# Sus scrofa BCHE, Carboxylic ester hydrolase

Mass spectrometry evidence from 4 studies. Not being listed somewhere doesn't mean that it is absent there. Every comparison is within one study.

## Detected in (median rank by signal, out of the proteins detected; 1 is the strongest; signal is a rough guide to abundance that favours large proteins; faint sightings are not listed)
stomach pylorus [rank 1000 of 3000 (1 study)]
pituitary gland [rank 1900 of 6400 (1 study)]

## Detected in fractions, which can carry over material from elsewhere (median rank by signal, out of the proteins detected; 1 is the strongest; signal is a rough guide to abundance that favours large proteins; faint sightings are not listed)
seminal plasma, extracellular vesicles [rank 350 of 1200 (1 study)]

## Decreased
240 days vs 60 days of age, in backfat of Ningxiang barrow pigs: 1.5× (n=3)